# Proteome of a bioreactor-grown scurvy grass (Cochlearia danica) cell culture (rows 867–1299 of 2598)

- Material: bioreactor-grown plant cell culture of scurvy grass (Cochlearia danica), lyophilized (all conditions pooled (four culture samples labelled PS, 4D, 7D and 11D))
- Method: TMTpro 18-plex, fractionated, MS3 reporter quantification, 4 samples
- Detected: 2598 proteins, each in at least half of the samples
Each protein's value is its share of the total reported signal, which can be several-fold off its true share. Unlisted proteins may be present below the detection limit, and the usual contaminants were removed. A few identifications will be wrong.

COG3 (Conserved oligomeric Golgi complex subunit 3): 0.033%; MDN1 (Midasin): 0.033%; TMN3 (Transmembrane 9 superfamily member 3): 0.033%; RABD1 (Ras-related protein RABD1): 0.033%; VAMP714 (Vesicle-associated membrane protein 714): 0.033%; CRT3 (Calreticulin-3): 0.033%; APA1 (Aspartic proteinase A1): 0.033%; RABB1C (Ras-related protein RABB1c): 0.032%; IMPA2 (Importin subunit alpha-2): 0.032%; SEC221 (25.3 kDa vesicle transport protein SEC22-1): 0.032%; PSAT1 (Phosphoserine aminotransferase 1, chloroplastic): 0.032%; NOP5-2 (Probable nucleolar protein 5-2): 0.032%.
VHA-B1 (V-type proton ATPase subunit B1): 0.032%; CDC48E (Cell division control protein 48 homolog E): 0.032%; YKT61 (VAMP-like protein YKT61): 0.032%; KEA1 (K(+) efflux antiporter 1, chloroplastic): 0.032%; SH3P3 (SH3 domain-containing protein 3): 0.032%; At5g16730 (WEB family protein At5g16730, chloroplastic): 0.032%; ACCT2 (Acetyl-CoA acetyltransferase 2): 0.032%; DEGP9 (Protease Do-like 9): 0.032%; NAI2 (TSA1-like protein): 0.032%; ASP2 (Aspartate aminotransferase, cytoplasmic isozyme 1): 0.032%; ABCB2 (ABC transporter B family member 2): 0.032%; B4YYA9 (Costars family protein ST45-2) from Eutrema halophilum: 0.032%.
GSDA (Guanosine deaminase): 0.032%; CHR17 (ISWI chromatin-remodeling complex ATPase CHR17): 0.032%; RIDA (Reactive Intermediate Deaminase A, chloroplastic): 0.032%; At4g36680 (Small ribosomal subunit protein mL103 (rPPR7)): 0.032%; ECHIA (Probable enoyl-CoA hydratase 1, peroxisomal): 0.032%; CSP2 (Cold shock protein 2): 0.032%; CDC48A (Cell division control protein 48 homolog A): 0.032%; AP2M (AP-2 complex subunit mu): 0.031%; GAUT1 (Polygalacturonate 4-alpha-galacturonosyltransferase): 0.031%; TRN1 (Transportin-1): 0.031%; UBA2A (UBP1-associated protein 2A): 0.031%; KIN7K (Kinesin-like protein KIN-7K, chloroplastic): 0.031%.
CESA6 (Cellulose synthase A catalytic subunit 6 [UDP-forming]): 0.031%; DRP3B (Dynamin-related protein 3B): 0.031%; At1g54220 (Dihydrolipoyllysine-residue acetyltransferase component 3 of pyruvate dehydrogenase complex, mitochondrial): 0.031%; USP (UDP-sugar pyrophosphorylase): 0.031%; ACC2 (Acetyl-CoA carboxylase 2): 0.031%; SEC23A (Protein transport protein SEC23 A): 0.031%; SEC8 (Exocyst complex component SEC8): 0.031%; At1g07790 (Histone H2B.1): 0.031%; UMK3 (UMP-CMP kinase 3): 0.031%; Q01771 (Stearoyl-[acyl-carrier-protein] 9-desaturase, seed specific, chloroplastic) from Brassica napus: 0.031%; P42855 (14 kDa zinc-binding protein) from Brassica juncea: 0.031%; APG (GDSL esterase/lipase APG): 0.031%.
CAT3 (Catalase-3): 0.031%; GEP (Probable glutamyl endopeptidase, chloroplastic): 0.031%; At3g07690 (Glycerol-3-phosphate dehydrogenase [NAD(+)] At3g07690, cytosolic): 0.031%; rps3 (Small ribosomal subunit protein uS3c) from Lepidium virginicum: 0.031%; At5g06830 (CDK5RAP3 protein homolog): 0.031%; PUB1 (Probable ubiquitin conjugation factor E4): 0.031%; ZDP (Polynucleotide 3'-phosphatase ZDP): 0.031%; DRP1C (Phragmoplastin DRP1C): 0.031%; E1-BETA-2 (Pyruvate dehydrogenase E1 component subunit beta-3, chloroplastic): 0.031%; IMPDH (Inosine-5'-monophosphate dehydrogenase 1): 0.031%; MAD1 (Mitotic spindle checkpoint protein MAD1): 0.03%; BSK1 (Serine/threonine-protein kinase BSK1): 0.03%.
CPK8 (Calcium-dependent protein kinase 8): 0.03%; At1g62020 (Coatomer subunit alpha-1): 0.03%; VHA-a2 (V-type proton ATPase subunit a2): 0.03%; FUM1 (Fumarate hydratase 1, mitochondrial): 0.03%; FAH (Fumarylacetoacetase): 0.03%; STR1 (Thiosulfate/3-mercaptopyruvate sulfurtransferase 1, mitochondrial): 0.03%; DDI1 (Protein DNA-DAMAGE INDUCIBLE 1): 0.03%; FIP37 (FKBP12-interacting protein of 37 kDa): 0.03%; DAP (LL-diaminopimelate aminotransferase, chloroplastic): 0.03%; UGGT (UDP-glucose:glycoprotein glucosyltransferase): 0.03%; NRPD2 (DNA-directed RNA polymerases IV and V subunit 2): 0.03%; ERDJ3B (DnaJ protein ERDJ3B): 0.03%.
RABA1D (Ras-related protein RABA1d): 0.03%; CAT2 (Catalase-2): 0.03%; At4g39280 (Phenylalanine--tRNA ligase alpha subunit, cytoplasmic): 0.03%; ASA2 (Anthranilate synthase alpha subunit 2, chloroplastic): 0.03%; NCL (Sodium/calcium exchanger NCL): 0.03%; RPN1B (26S proteasome non-ATPase regulatory subunit 2 homolog B): 0.03%; EIF6-2 (Eukaryotic translation initiation factor 6-2): 0.03%; PAB5 (Polyadenylate-binding protein 5): 0.03%; HMGCL (Hydroxymethylglutaryl-CoA lyase, mitochondrial): 0.03%; PP2AB2 (Serine/threonine protein phosphatase 2A 55 kDa regulatory subunit B beta isoform): 0.03%; RPS10C (Small ribosomal subunit protein eS10x): 0.03%; POP2 (Gamma-aminobutyrate transaminase POP2, mitochondrial): 0.029%.
At5g07340 (Calnexin homolog 2): 0.029%; NDK1 (Nucleoside diphosphate kinase 1): 0.029%; At4g32285 (Probable clathrin assembly protein At4g32285): 0.029%; PYD1 (Dihydropyrimidine dehydrogenase (NADP(+)), chloroplastic): 0.029%; AAE3 (Oxalate--CoA ligase): 0.029%; CHR12 (Probable ATP-dependent DNA helicase CHR12): 0.029%; PPA1 (Soluble inorganic pyrophosphatase 1): 0.029%; NAC052 (NAC domain containing protein 52): 0.029%; LCMT1 (Leucine carboxyl methyltransferase 1 homolog): 0.029%; PRP19B (Pre-mRNA-processing factor 19 homolog 2): 0.029%; UPF2 (Regulator of nonsense transcripts UPF2): 0.029%; At5g23250 (Succinate--CoA ligase [ADP-forming] subunit alpha-2, mitochondrial): 0.029%.
MAD2 (Mitotic spindle checkpoint protein MAD2): 0.029%; VDAC2 (Mitochondrial outer membrane protein porin 2): 0.029%; OASB (Cysteine synthase, chloroplastic/chromoplastic): 0.029%; RPL8A (Large ribosomal subunit protein uL2z): 0.029%; POB1 (BTB/POZ domain-containing protein POB1): 0.029%; WIN1 (Acetylornithine aminotransferase, chloroplastic/mitochondrial): 0.029%; RBP47B' (Polyadenylate-binding protein RBP47B'): 0.029%; AAPT1 (Choline/ethanolaminephosphotransferase 1): 0.028%; At2g45640 (Histone deacetylase complex subunit SAP18): 0.028%; D2HGDH (D-2-hydroxyglutarate dehydrogenase, mitochondrial): 0.028%; KELP (RNA polymerase II transcriptional coactivator KELP): 0.028%; At3g23300 (Probable methyltransferase PMT1): 0.028%.
RRF (Ribosome-recycling factor, chloroplastic): 0.028%; RAD23D (Ubiquitin receptor RAD23d): 0.028%; MDH1 (Malate dehydrogenase 1, cytoplasmic): 0.028%; ARA1 (L-arabinokinase): 0.028%; PTB (Polypyrimidine tract-binding protein homolog 1): 0.028%; PRS1 (Ribose-phosphate pyrophosphokinase 1, chloroplastic): 0.028%; At3g58180 (Deoxyhypusine hydroxylase): 0.028%; SEC24A (Protein transport protein SEC24 A): 0.028%; IREH1 (Probable serine/threonine protein kinase IREH1): 0.028%; CSY5 (Citrate synthase 5, mitochondrial): 0.028%; APS4 (ATP sulfurylase 4, chloroplastic): 0.028%; At3g58140 (Phenylalanine--tRNA ligase, chloroplastic/mitochondrial): 0.028%.
RPS1 (Small ribosomal subunit protein bS1c): 0.028%; NUP155 (Nuclear pore complex protein NUP155): 0.028%; MCCA (Methylcrotonoyl-CoA carboxylase subunit alpha, mitochondrial): 0.028%; PATROL1 (Protein unc-13 homolog): 0.028%; ATJ2 (Chaperone protein dnaJ 2): 0.028%; MitHPPK/DHPS (Folate synthesis bifunctional protein, mitochondrial): 0.028%; GC5 (Golgin candidate 5): 0.028%; AIR9 (187-kDa microtubule-associated protein AIR9): 0.028%; POLA (DNA polymerase alpha catalytic subunit): 0.028%; NAD-ME1 (NAD-dependent malic enzyme 1, mitochondrial): 0.028%; CuAOzeta (Amine oxidase [copper-containing] zeta, peroxisomal): 0.028%; GC1 (Golgin candidate 1): 0.027%.
TIF3D1 (Eukaryotic translation initiation factor 3 subunit D): 0.027%; PDAT1 (Phospholipid:diacylglycerol acyltransferase 1): 0.027%; HDA6 (Histone deacetylase 6): 0.027%; At2g20280 (Zinc finger CCCH domain-containing protein 21): 0.027%; P17688 (3-phosphoshikimate 1-carboxyvinyltransferase, chloroplastic) from Brassica napus: 0.027%; RH8 (DEAD-box ATP-dependent RNA helicase 8): 0.027%; GLO5 (Glycolate oxidase 3): 0.027%; UGP2 (UTP--glucose-1-phosphate uridylyltransferase 2): 0.027%; At5g15810 (tRNA (guanine(26)-N(2))-dimethyltransferase 1): 0.027%; NAA25 (N-terminal acetyltransferase B complex auxiliary subunit NAA25): 0.027%; RPL36A (Large ribosomal subunit protein eL36z): 0.027%; XXT5 (Probable xyloglucan 6-xylosyltransferase 5): 0.027%.
ACA8 (Calcium-transporting ATPase 8, plasma membrane-type): 0.027%; MBS2 (Protein METHYLENE BLUE SENSITIVITY 2): 0.027%; PKL (CHD3-type chromatin-remodeling factor PICKLE): 0.027%; RH42 (DEAD-box ATP-dependent RNA helicase 42): 0.027%; RHM2 (Trifunctional UDP-glucose 4,6-dehydratase/UDP-4-keto-6-deoxy-D-glucose 3,5-epimerase/UDP-4-keto-L-rhamnose-reductase RHM2): 0.027%; DCP5 (Protein decapping 5): 0.027%; PCNA (Proliferating cellular nuclear antigen 1): 0.027%; AHA11 (ATPase 11, plasma membrane-type): 0.027%; RPL7C (Large ribosomal subunit protein uL30x): 0.027%; AIP2 (E3 ubiquitin-protein ligase AIP2): 0.027%; NLP3 (Omega-amidase, chloroplastic): 0.027%; TUBG2 (Tubulin gamma-2 chain): 0.027%.
RFNR1 (Ferredoxin--NADP reductase, root isozyme 1, chloroplastic): 0.026%; EXLA1 (Expansin-like A1): 0.026%; GASA4 (Gibberellin-regulated protein 4): 0.026%; GSH1 (Glutamate--cysteine ligase, chloroplastic) from Brassica juncea: 0.026%; EPSIN1 (Clathrin interactor EPSIN 1): 0.026%; FDH (3-ketoacyl-CoA synthase 10): 0.026%; GOS12 (Golgi SNAP receptor complex member 1-2): 0.026%; STT3A (Dolichyl-diphosphooligosaccharide--protein glycosyltransferase subunit STT3A): 0.026%; LCB1 (Long chain base biosynthesis protein 1): 0.026%; At2g01600 (Putative clathrin assembly protein At2g01600): 0.026%; FUC1 (Alpha-L-fucosidase 1): 0.026%; RACK1B (Small ribosomal subunit protein RACK1y): 0.026%.
DHS (Deoxyhypusine synthase): 0.026%; AKHSDH2 (Bifunctional aspartokinase/homoserine dehydrogenase 2, chloroplastic): 0.026%; SEC23B (Protein transport protein SEC23 B): 0.026%; COG7 (Conserved oligomeric Golgi complex subunit 7): 0.026%; HEN2 (DExH-box ATP-dependent RNA helicase DExH10): 0.026%; CUL3A (Cullin-3A): 0.026%; HAG3 (Elongator complex protein 3): 0.026%; TFCA (Tubulin-folding cofactor A): 0.026%; VPS26A (Vacuolar protein sorting-associated protein 26A): 0.026%; OTC (Ornithine transcarbamylase, chloroplastic): 0.026%; MORF8 (Multiple organellar RNA editing factor 8, chloroplastic/mitochondrial): 0.026%; At1g21900 (Transmembrane emp24 domain-containing protein p24delta5): 0.026%.
STT3B (Dolichyl-diphosphooligosaccharide--protein glycosyltransferase subunit STT3B): 0.026%; PPAN (Peter Pan-like protein): 0.026%; OVA5 (Lysine--tRNA ligase, chloroplastic/mitochondrial): 0.026%; DRP2A (Dynamin-2A): 0.026%; THO1 (THO complex subunit 1): 0.026%; FOLD4 (Bifunctional protein FolD 4, chloroplastic): 0.026%; RPI3 (Probable ribose-5-phosphate isomerase 3, chloroplastic): 0.026%; CDKC-2 (Cyclin-dependent kinase C-2): 0.026%; HTH (Protein HOTHEAD): 0.026%; GRF1 (14-3-3-like protein GF14 chi): 0.026%; CESA1 (Cellulose synthase A catalytic subunit 1 [UDP-forming]): 0.026%; EMB2247 (Valine--tRNA ligase, chloroplastic/mitochondrial 2): 0.025%.
UBP3 (Ubiquitin carboxyl-terminal hydrolase 3): 0.025%; SSRP1 (FACT complex subunit SSRP1): 0.025%; CCH (Copper transport protein CCH): 0.025%; VPS53 (Vacuolar protein sorting-associated protein 53 A): 0.025%; HAM1 (Histone acetyltransferase of the MYST family 1): 0.025%; RPT4A (26S proteasome regulatory subunit 10B homolog A): 0.025%; EDA2 (Probable serine protease EDA2): 0.025%; KCR1 (Very-long-chain 3-oxoacyl-CoA reductase 1): 0.025%; AGO10 (Protein argonaute 10): 0.025%; DHDPS2 (4-hydroxy-tetrahydrodipicolinate synthase 2, chloroplastic): 0.025%; CALS12 (Callose synthase 12): 0.025%; DDB1B (DNA damage-binding protein 1b): 0.025%.
DPMS1 (Dolichol-phosphate mannosyltransferase subunit 1): 0.025%; CSN4 (COP9 signalosome complex subunit 4): 0.025%; SEC23D (Protein transport protein SEC23 D): 0.025%; HLB1 (Protein HLB1): 0.025%; GFA2 (Chaperone protein dnaJ GFA2, mitochondrial): 0.025%; VPS51 (Vacuolar protein sorting-associated protein 51 homolog): 0.025%; PAT24 (Protein S-acyltransferase 24): 0.025%; RABC1 (Ras-related protein RABC1): 0.025%; At2g20490 (H/ACA ribonucleoprotein complex subunit 3-like protein): 0.025%; BRI1 (Protein BRASSINOSTEROID INSENSITIVE 1): 0.025%; SPS1 (Sucrose-phosphate synthase 1): 0.025%; RPS23B (Small ribosomal subunit protein uS12y): 0.025%.
LOX1 (Linoleate 9S-lipoxygenase 1): 0.025%; VDAC3 (Mitochondrial outer membrane protein porin 3): 0.025%; NFD2 (Protein NUCLEAR FUSION DEFECTIVE 2): 0.025%; RH21 (DEAD-box ATP-dependent RNA helicase 21): 0.025%; ACBP5 (Acyl-CoA-binding domain-containing protein 5): 0.025%; O47881 (L-galactono-1,4-lactone dehydrogenase, mitochondrial) from Brassica oleracea: 0.025%; FHIT (Bifunctional bis(5'-adenosyl)-triphosphatase/adenylylsulfatase FHIT): 0.025%; SAM1 (S-adenosylmethionine synthase 1): 0.025%; PECT1 (Ethanolamine-phosphate cytidylyltransferase): 0.025%; NPF8.3 (Protein NRT1/ PTR FAMILY 8.3): 0.024%; LSM4 (Sm-like protein LSM4): 0.024%; BGLU25 (Probable inactive beta-glucosidase 25): 0.024%.
AP17 (AP-2 complex subunit sigma): 0.024%; GMII (Alpha-mannosidase 2): 0.024%; PER23 (Peroxidase 23): 0.024%; U2A' (U2 small nuclear ribonucleoprotein A'): 0.024%; MTK (Methylthioribose kinase): 0.024%; At5g63440 (UPF0235 protein At5g63440): 0.024%; CSN3 (COP9 signalosome complex subunit 3) from Brassica oleracea: 0.024%; At3g46220 (E3 UFM1-protein ligase 1 homolog): 0.024%; PAM16L2 (Mitochondrial import inner membrane translocase subunit PAM16 like 2): 0.024%; GRF7 (14-3-3-like protein GF14 nu): 0.024%; PSAT2 (Phosphoserine aminotransferase 2, chloroplastic): 0.024%; SDH (Sorbitol dehydrogenase): 0.024%.
REP (Rab escort protein 1): 0.024%; XI-F (Myosin-12): 0.024%; At3g07680 (Transmembrane emp24 domain-containing protein p24beta2): 0.024%; HP30-2 (Chloroplastic import inner membrane translocase subunit HP30-2): 0.024%; GSTU17 (Glutathione S-transferase U17): 0.024%; At3g59020 (Importin beta-like SAD2 homolog): 0.024%; OMR1 (Threonine dehydratase biosynthetic, chloroplastic): 0.023%; DJA6 (Chaperone protein dnaJ A6, chloroplastic): 0.023%; PRS4 (Ribose-phosphate pyrophosphokinase 4): 0.023%; AKR4C8 (Aldo-keto reductase family 4 member C8): 0.023%; SMD3B (Small nuclear ribonucleoprotein SmD3b): 0.023%; KIN10 (SNF1-related protein kinase catalytic subunit alpha KIN10): 0.023%.
NUP205 (Nuclear pore complex protein NUP205): 0.023%; CYOP (Probable cytosolic oligopeptidase A): 0.023%; SDC (Serine decarboxylase): 0.023%; At5g19370 (Rhodanese-like/PpiC domain-containing protein 12, chloroplastic): 0.023%; SEC24C (Protein transport protein SEC24 C): 0.023%; VLN3 (Villin-3): 0.023%; CYS6 (Cysteine proteinase inhibitor 6): 0.023%; CYTB5-D (Cytochrome B5 isoform D): 0.023%; PPOX2 (Protoporphyrinogen oxidase 2, chloroplastic/mitochondrial): 0.023%; SEC15B (Exocyst complex component SEC15B): 0.023%; ANN6 (Annexin D6): 0.023%; SEC5A (Exocyst complex component SEC5A): 0.023%.
NADP-ME2 (NADP-dependent malic enzyme 2): 0.023%; FPG1 (Formamidopyrimidine-DNA glycosylase): 0.023%; ACLB-1 (ATP-citrate synthase beta chain protein 1): 0.023%; RFC4 (Replication factor C subunit 4): 0.023%; 4CLL7 (4-coumarate--CoA ligase-like 7): 0.023%; MRF3 (MA3 DOMAIN-CONTAINING TRANSLATION REGULATORY FACTOR 3): 0.023%; UBP1B (Oligouridylate-binding protein 1B): 0.023%; At3g04600 (Tryptophan--tRNA ligase, cytoplasmic): 0.023%; FTSH11 (ATP-dependent zinc metalloprotease FTSH 11, chloroplastic/mitochondrial): 0.023%; DXR (1-deoxy-D-xylulose 5-phosphate reductoisomerase, chloroplastic): 0.023%; HPTG1 (Hydroxyproline O-galactosyltransferase HPGT1): 0.023%; ATG7 (Ubiquitin-like modifier-activating enzyme atg7): 0.023%.
NRPB5A (DNA-directed RNA polymerases II and IV subunit 5A): 0.022%; AVPL1 (Pyrophosphate-energized membrane proton pump 2): 0.022%; CLPX1 (CLP protease regulatory subunit CLPX1, mitochondrial): 0.022%; ATO (Splicing factor SF3a60 homolog): 0.022%; LIG4 (DNA ligase 4): 0.022%; HDA5 (Histone deacetylase 5): 0.022%; SPT16 (FACT complex subunit SPT16): 0.022%; IQD28 (Protein IQ-DOMAIN 28): 0.022%; FLOT1 (Flotillin-like protein 1): 0.022%; At2g19490 (DNA repair protein recA homolog 3, mitochondrial): 0.022%; At1g60710 (Probable aldo-keto reductase 4): 0.022%; MIP3 (Sec1 family domain-containing protein MIP3): 0.022%.
At1g07360 (Zinc finger CCCH domain-containing protein 4): 0.022%; CHR11 (ISWI chromatin-remodeling complex ATPase CHR11): 0.022%; GLL23 (Inactive GDSL esterase/lipase-like protein 23): 0.022%; GGAT2 (Glutamate--glyoxylate aminotransferase 2): 0.022%; CUV (Pre-mRNA-splicing factor ATP-dependent RNA helicase DEAH7): 0.022%; TOPP8 (Serine/threonine-protein phosphatase PP1 isozyme 8): 0.022%; SPY (Probable UDP-N-acetylglucosamine--peptide N-acetylglucosaminyltransferase SPINDLY): 0.022%; COIL (Coilin): 0.022%; HMT-2 (Homocysteine S-methyltransferase 2): 0.022%; TMK4 (Receptor-like kinase TMK4): 0.022%; PNSL5 (Photosynthetic NDH subunit of lumenal location 5, chloroplastic): 0.022%; ARID5 (AT-rich interactive domain-containing protein 5): 0.022%.
VHA-c1 (V-type proton ATPase subunit c1): 0.022%; At2g33220 (NADH dehydrogenase [ubiquinone] 1 alpha subcomplex subunit 13-B): 0.022%; RPL10AB (Large ribosomal subunit protein uL1y): 0.022%; AGT3 (Alanine--glyoxylate aminotransferase 2 homolog 2, mitochondrial): 0.022%; NERD (Zinc finger CCCH domain-containing protein 19): 0.022%; At3g62310 (Probable pre-mRNA-splicing factor ATP-dependent RNA helicase DEAH2): 0.022%; RPL19B (Large ribosomal subunit protein eL19z): 0.022%; CYP19-1 (Peptidyl-prolyl cis-trans isomerase CYP19-1): 0.022%; BIO2 (Biotin synthase, mitochondrial): 0.022%; SEC15A (Exocyst complex component SEC15A): 0.022%; LACS6 (Long chain acyl-CoA synthetase 6, peroxisomal): 0.022%; RH36 (DEAD-box ATP-dependent RNA helicase 36): 0.022%.
CCR4-2 (Carbon catabolite repressor protein 4 homolog 2): 0.022%; APS2 (ATP sulfurylase 2): 0.022%; AGD7 (ADP-ribosylation factor GTPase-activating protein AGD7): 0.022%; SYP71 (Syntaxin-71): 0.022%; LSM2 (Sm-like protein LSM2): 0.022%; At1g79010 (NADH dehydrogenase [ubiquinone] iron-sulfur protein 8-A, mitochondrial): 0.022%; TOC132 (Translocase of chloroplast 132, chloroplastic): 0.022%; NAD9 (NADH dehydrogenase [ubiquinone] iron-sulfur protein 3): 0.022%; TBP2 (TATA-box-binding protein 2): 0.022%; RPL1 (Large ribosomal subunit protein uL1c): 0.022%; POL2A (DNA polymerase epsilon catalytic subunit A): 0.022%; At3g12390 (Nascent polypeptide-associated complex subunit alpha-like protein 1): 0.022%.
GN (ARF guanine-nucleotide exchange factor GNOM): 0.022%; ALN (Allantoinase): 0.021%; MSI2 (WD-40 repeat-containing protein MSI2): 0.021%; CLPR1 (ATP-dependent Clp protease proteolytic subunit-related protein 1, chloroplastic): 0.021%; AIP1-2 (Actin-interacting protein 1-2): 0.021%; MKK6 (Mitogen-activated protein kinase kinase 6): 0.021%; SBT1.6 (Subtilisin-like protease SBT1.6): 0.021%; At2g39960 (Signal peptidase complex subunit 2): 0.021%; U2B'' (U2 small nuclear ribonucleoprotein B''): 0.021%; VDAC1 (Mitochondrial outer membrane protein porin 1): 0.021%; CHI (Chalcone--flavanone isomerase) from Raphanus sativus: 0.021%; EXO84B (Exocyst complex component EXO84B): 0.021%.
At5g51830 (Probable fructokinase-7): 0.021%; P5CSB (Delta-1-pyrroline-5-carboxylate synthase B): 0.021%; PAC2 (Putative proteasome subunit alpha type-4-B): 0.021%; ASP4 (Aspartate aminotransferase, cytoplasmic isozyme 2): 0.021%; NRPB3 (DNA-directed RNA polymerases II, IV and V subunit 3): 0.021%; ECR1 (NEDD8-activating enzyme E1 catalytic subunit): 0.021%; AAAS (Aladin): 0.021%; TIG (Trigger factor-like protein TIG, Chloroplastic): 0.021%; At3g15590 (Pentatricopeptide repeat-containing protein At3g15590, mitochondrial): 0.021%; LACS2 (Long chain acyl-CoA synthetase 2): 0.021%; MSI4 (WD-40 repeat-containing protein MSI4): 0.021%; CML27 (Probable calcium-binding protein CML27): 0.021%.
At2g44510 (Protein BCCIP homolog): 0.021%; TUBB6 (Tubulin beta-6 chain): 0.021%; RPP3B (Large ribosomal subunit protein P3y): 0.021%; TRS130 (Trafficking protein particle complex II-specific subunit 130 homolog): 0.021%; GGT1 (Glutathione hydrolase 1): 0.021%; ALA3 (Phospholipid-transporting ATPase 3): 0.021%; MAP70.2 (Microtubule-associated protein 70-2): 0.021%; DAD1 (Dolichyl-diphosphooligosaccharide--protein glycosyltransferase subunit DAD1): 0.021%; At4g10480 (Nascent polypeptide-associated complex subunit alpha-like protein 4): 0.021%; atpE (ATP synthase epsilon chain, chloroplastic): 0.021%; DRT111 (DNA-damage-repair/toleration protein 111): 0.021%; CRWN1 (Protein CROWDED NUCLEI 1): 0.021%.
GCP2 (Gamma-tubulin complex component 2): 0.021%; RABA4B (Ras-related protein RABA4b): 0.021%; SYP132 (Syntaxin-132): 0.021%; TOL2 (TOM1-like protein 2): 0.021%; FER (Receptor-like protein kinase FERONIA): 0.021%; RPL22B (Large ribosomal subunit protein eL22z): 0.021%; GAPC2 (Glyceraldehyde-3-phosphate dehydrogenase GAPC2, cytosolic): 0.021%; PATL3 (Patellin-3): 0.021%; VIK (Serine/threonine-protein kinase VIK): 0.02%; KIN13B (Kinesin-like protein KIN-13B): 0.02%; IDH1 (Isocitrate dehydrogenase [NAD] regulatory subunit 1, mitochondrial): 0.02%; CLPR2 (ATP-dependent Clp protease proteolytic subunit-related protein 2, chloroplastic): 0.02%.
CPA (N-carbamoylputrescine amidase): 0.02%; SHM5 (Serine hydroxymethyltransferase 5): 0.02%; AGD5 (ADP-ribosylation factor GTPase-activating protein AGD5): 0.02%; SBP1 (Selenium-binding protein 1): 0.02%; RPS29A (Small ribosomal subunit protein uS14z/uS14y/uS14x): 0.02%; COQ5 (2-methoxy-6-polyprenyl-1,4-benzoquinol methylase, mitochondrial): 0.02%; MVD2 (Diphosphomevalonate decarboxylase MVD2, peroxisomal): 0.02%; At1g05350 (Ubiquitin-like modifier-activating enzyme 5): 0.02%; XRN3 (5'-3' exoribonuclease 3): 0.02%; LACS1 (Long chain acyl-CoA synthetase 1): 0.02%; ABCB19 (ABC transporter B family member 19): 0.02%; BIG4 (Brefeldin A-inhibited guanine nucleotide-exchange protein 4): 0.02%.
BT1 (Adenine nucleotide transporter BT1, chloroplastic/mitochondrial): 0.02%; CYP65 (Peptidyl-prolyl cis-trans isomerase CYP65): 0.02%; UGD3 (UDP-glucose 6-dehydrogenase 3): 0.02%; At2g25620 (Probable protein phosphatase 2C 22): 0.02%; At2g30105 (LRR repeats and ubiquitin-like domain-containing protein At2g30105): 0.02%; At1g07170 (PHD finger-like domain-containing protein 5B): 0.02%; BON2 (Protein BONZAI 2): 0.02%; FRS7 (Protein FAR1-RELATED SEQUENCE 7): 0.02%; RRP4 (Exosome complex component RRP4 homolog): 0.02%; RPN11 (26S proteasome non-ATPase regulatory subunit 14 homolog): 0.02%; bkr1 (3-oxoacyl-[acyl-carrier-protein] reductase 5, chloroplastic) from Brassica napus: 0.02%; CRTISO (Prolycopene isomerase, chloroplastic): 0.02%.
ARF7 (Auxin response factor 7): 0.02%; PPC1 (Phosphoenolpyruvate carboxylase 1): 0.02%; BI-1 (Bax inhibitor 1): 0.02%; RH52 (DEAD-box ATP-dependent RNA helicase 52): 0.02%; CSN8 (COP9 signalosome complex subunit 8): 0.02%; OEP61 (Outer envelope protein 61): 0.02%; AGD6 (Probable ADP-ribosylation factor GTPase-activating protein AGD6): 0.02%; OEP80 (Outer envelope protein 80, chloroplastic): 0.02%; ACX1.2 (Putative peroxisomal acyl-coenzyme A oxidase 1.2): 0.02%; RPS7B (Small ribosomal subunit protein eS7y): 0.02%; ASB2 (Anthranilate synthase beta subunit 2, chloroplastic): 0.02%; VTE6 (Protein VTE6, chloroplastic): 0.02%.
CIA1 (Protein CIA1): 0.02%; RRP6L2 (Protein RRP6-like 2): 0.02%; AHP2 (Histidine-containing phosphotransfer protein 2): 0.02%; PEP (RNA-binding KH domain-containing protein PEPPER): 0.019%; KIN5D (Kinesin-like protein KIN-5D): 0.019%; CYP40 (Peptidyl-prolyl cis-trans isomerase CYP40): 0.019%; VHA-a1 (V-type proton ATPase subunit a1): 0.019%; TSN2 (Ribonuclease TUDOR 2): 0.019%; APT3 (Adenine phosphoribosyltransferase 3): 0.019%; MSL6 (Mechanosensitive ion channel protein 6): 0.019%; MES14 (Putative methylesterase 14, chloroplastic): 0.019%; SF1 (Splicing factor-like protein 1): 0.019%.
KING1 (SNF1-related protein kinase regulatory subunit gamma-1): 0.019%; RER4 (Protein RETICULATA-RELATED 4, chloroplastic): 0.019%; OVA3 (Glutamate--tRNA ligase, chloroplastic/mitochondrial): 0.019%; BOP1 (Ribosome biogenesis protein BOP1 homolog): 0.019%; FLXL1 (Protein FLX-like 1): 0.019%; SUS3 (Sucrose synthase 3): 0.019%; SE (Serrate RNA effector molecule): 0.019%; ITPK1 (Inositol-tetrakisphosphate 1-kinase 1): 0.019%; BAK1 (BRASSINOSTEROID INSENSITIVE 1-associated receptor kinase 1): 0.019%; OST1A (Dolichyl-diphosphooligosaccharide--protein glycosyltransferase subunit 1A): 0.019%; EMB1796 (Pentatricopeptide repeat-containing protein At3g49240, mitochondrial): 0.019%; PDIL2-3 (Protein disulfide-isomerase 2-3): 0.019%.
CBSCBSPB1 (CBS domain-containing protein CBSCBSPB1): 0.019%.